== Arabidopsis thaliana RPL37AC Large ribosomal subunit protein eL43y [Q8RXU5] ==

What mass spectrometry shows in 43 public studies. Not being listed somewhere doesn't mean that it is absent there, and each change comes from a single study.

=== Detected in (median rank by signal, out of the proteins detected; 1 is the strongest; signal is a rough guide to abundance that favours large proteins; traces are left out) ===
• mature pollen; #66 of 3700 (1 study)
• embryo; #90 of 1900 (1 study)
• dry seed; #220 of 2800 (1 study)
• whole plant; #390 of 4900 (3 studies, 270 to 420)
• rosette; #310 of 3100 (4 studies, 140 to 560)
• root; #430 of 5700 (6 studies, 160 to 920)
• seed; #490 of 4600 (2 studies, 470 to 520)
• shoot; #560 of 5200 (4 studies, 230 to 860)
• seedling; #650 of 4800 (10 studies, middle half 380 to 960)
• cell suspension culture; #910 of 4800 (1 study)
• leaf; #910 of 3100 (7 studies, 360 to 2100)

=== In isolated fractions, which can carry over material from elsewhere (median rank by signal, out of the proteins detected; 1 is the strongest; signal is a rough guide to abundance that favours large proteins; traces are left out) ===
• seed, monosomes; #72 of 6300 (1 study)
• seed, polysomes; #250 of 5300 (1 study)
• inflorescence, nuclei-enriched extract; #270 of 3200 (1 study)
• leaf, membranes; #320 of 2600 (1 study)
• cultured cells, clathrin-coated vesicles; #390 of 3400 (1 study)
• leaf, cell wall; #410 of 2300 (1 study)

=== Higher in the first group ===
• 72 h vs 48 h after imbibition [seeds of Arabidopsis thaliana Col-0]: 3.1x (n=3)
• 150 mM NaCl for 2 days vs untreated, in Col-0 [seedlings of Arabidopsis thaliana Col-0]: 4.5x (n=3)

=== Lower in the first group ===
• cold (5 °C, 7 days) in the dark vs 20 °C at standard light, both with dexamethasone [leaves of hydroponically grown Arabidopsis thaliana plants carrying dexamethasone-inducible HvCKX2 (DEX:CKX)]: 2.1x
• Cvi-0 vs Col-0, imbibed seeds, polysomal fraction [seeds of Arabidopsis thaliana accession Cvi-0 vs seeds of Arabidopsis thaliana accession Col-0]: 4x (n=3)

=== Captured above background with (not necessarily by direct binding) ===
• 3HA-FBW2 pull-down in ago1-27 mutant vs Col-0 control [anti-HA immunoprecipitates from Arabidopsis thaliana seedlings]: quantified only in FBW2 in ago1-27 (n=4)
• RPL18 pull-down vs Col-0 control [immunoprecipitates from total extracts of Arabidopsis thaliana seedlings]: quantified only in RPL18 IP (n=2)
• RPL18 pull-down vs Col-0 control [immunoprecipitates from mitochondria-enriched fractions of Arabidopsis thaliana seedlings]: quantified only in RPL18 IP (n=2)